Lgals4 – Galectin-4 in Mus musculus

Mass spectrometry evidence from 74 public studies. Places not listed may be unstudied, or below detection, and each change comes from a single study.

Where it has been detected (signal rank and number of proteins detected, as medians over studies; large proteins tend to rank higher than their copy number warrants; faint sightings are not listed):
intestinal juice  no. 3 of 360 (1 study)
proximal colon  no. 13 of 5900 (1 study)
distal colon  no. 14 of 6000 (1 study)
intestinal epithelial cells  no. 17 of 7300 (1 study)
colon (Mus musculus with Citrobacter rodentium)  no. 16 of 4700 (1 study)
small intestine epithelium  no. 30 of 4200 (2 studies, 20 to 40)
large intestine  no. 40 of 7300 (1 study)
intestinal organoids  no. 40 of 4600 (3 studies, 14 to 43)
intestinal villus  no. 19 of 1000 (1 study)
cecum  no. 44 of 4200 (1 study)
colon  no. 44 of 3300 (12 studies, middle half 32 to 69)
ileum  no. 32 of 1600 (3 studies, 13 to 45)
ileum (Mus musculus with Schistosoma mansoni)  no. 27 of 1100 (1 study)
colon secretory progenitor cells  no. 29 of 1100 (1 study)
colon tuft cells  no. 27 of 830 (1 study)
colon epithelial cells  no. 75 of 5800 (4 studies, 21 to 190)
colon enterocytes  no. 43 of 1500 (1 study)
colonic mucus  no. 45 of 1500 (1 study)
colon absorptive progenitor cells  no. 48 of 1600 (1 study)
small intestine  no. 94 of 6000 (2 studies, 31 to 160)
colon epithelium (Mus musculus with Citrobacter rodentium)  no. 96 of 6300 (1 study)
intestinal crypt (Paneth cell-enriched)  no. 42 of 1000 (1 study)
colon crypt stem cells  no. 59 of 1600 (1 study)
jejunum  no. 100 of 4500 (4 studies, 31 to 170)
intestine  no. 120 of 6000 (4 studies, 35 to 400)
Paneth cells  no. 140 of 4600 (1 study)
pancreatic cancer organoids  no. 160 of 5100 (1 study)
Paneth cells (Mus musculus with Salmonella enterica)  no. 160 of 4600 (1 study)
cecal submucosal edema  no. 140 of 2100 (1 study)
intestinal crypts  no. 190 of 3800 (2 studies, 79 to 310)
feces (microbial community with Mus musculus)  no. 72 of 500 (4 studies, 43 to 110)
gastric epithelial cells  no. 240 of 4400 (1 study)
intestinal dendritic cells  no. 110 of 580 (1 study)
cecal contents (microbial community with Mus musculus)  no. 220 of 1800 (1 study)
feces  no. 170 of 990 (1 study)
iKras PDAC cells  no. 480 of 5100 (1 study)
stomach  no. 620 of 7700 (3 studies, 500 to 740)
pancreatic cancer cells  no. 690 of 7100 (1 study)
intestinal smooth muscle  no. 260 of 960 (1 study)
urine  no. 390 of 1300 (2 studies, 210 to 570)
RIL-175 cells  no. 630 of 1900 (1 study)
lung adenocarcinoma cells  no. 2500 of 5500 (1 study)
cecal microbiota (microbial community with Mus musculus)  no. 2900 of 5900 (1 study)
skeletal muscle  no. 2600 of 4600 (1 study)
liver  no. 3600 of 7400 (3 studies, 2100 to 4300)

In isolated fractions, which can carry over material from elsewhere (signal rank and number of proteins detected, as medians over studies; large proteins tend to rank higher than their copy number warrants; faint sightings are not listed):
intestinal organoids, mitochondria  no. 11 of 2700 (1 study)
intestine, integral membranes  no. 60 of 1900 (1 study)
feces, extracellular proteins (Mus musculus with microbial community)  no. 62 of 370 (1 study)
iKras PDAC cells, OOPS organic phase  no. 190 of 2800 (1 study)
pancreatic cancer cells, cell surface  no. 170 of 590 (1 study)
small intestine, extracellular vesicles  no. 210 of 900 (1 study)
8661 pancreatic cancer cells, culture medium  no. 730 of 2600 (1 study)

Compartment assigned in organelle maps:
cytoplasm  liver

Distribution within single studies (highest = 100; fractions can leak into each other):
intestinal villus 100, intestinal crypt (Paneth cell-enriched) 45, intestinal smooth muscle 9
large intestine 100, small intestine 19, stomach 8

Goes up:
DSS colitis day 80 vs healthy, in decellularized extracellular matrix of colon from mice: 4.6-fold (n=5)
epithelial Dhps deletion vs floxed control, both infected with Citrobacter rodentium, in isolated colonic epithelial cells of mice: 1.5-fold (n=3)
differentiated enterocyte-like state (Wnt inhibition with IWP-2) vs crypt-like state (Wnt stimulation with CHIR99021), in mini-gut organoids grown from mouse Lgr5+ intestinal stem cells in Matrigel: 2.2-fold (n=3)
differentiated enterocyte-like state (Wnt inhibition with IWP-2) vs crypt-like state (Wnt stimulation with CHIR99021), in culture medium of mini-gut organoids grown from mouse Lgr5+ intestinal stem cells: 2.3-fold (n=2)
differentiated (Wnt inhibition, IWP-2) vs crypt-like (Wnt stimulation, CHIR99021), in mini-gut organoids grown in Matrigel from mouse Lgr5+ intestinal stem cells: 2.2-fold (n=3)

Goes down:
wild-type C. rodentium-attached cells (6 dpi) vs uninfected, in EpCAM+ colonic epithelial cells sorted from distal colon of C57BL/6 mice: 2.7-fold (n=3)
CRM12 C. rodentium-attached cells (6 dpi) vs uninfected, in EpCAM+ colonic epithelial cells sorted from distal colon of C57BL/6 mice: 2.6-fold (n=3)
wild-type Citrobacter rodentium infection vs uninfected, in intestinal epithelial cells isolated from the colon of mice: 1.4-fold (n=2)

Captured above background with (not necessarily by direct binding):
ZDHHC20 Y181G vs wild-type ZDHHC20, both with C18-Bz palmitate probe, in probe-labelled protein pull-downs from mouse PDA530 Met pancreatic cancer cells overexpressing ZDHHC20: 2.7-fold (n=4)

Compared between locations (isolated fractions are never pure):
secretory progenitors and deep crypt secretory cells vs stem cells, in Mus musculus: 2.3-fold higher (n=3)
cTECs vs mTECs, in Mus musculus: 1.4-fold lower (n=3)
crypt region (Paneth cell-enriched) vs villi, in laser-capture microdissected regions of mouse small intestine: 2.3-fold lower (n=3)
crypt region (Paneth cell-enriched) vs smooth muscle, in laser-capture microdissected regions of mouse small intestine: 5-fold higher (n=3)
Lgr5-high cells vs Lgr5-low cells, in Mus musculus: 1.6-fold lower (n=12)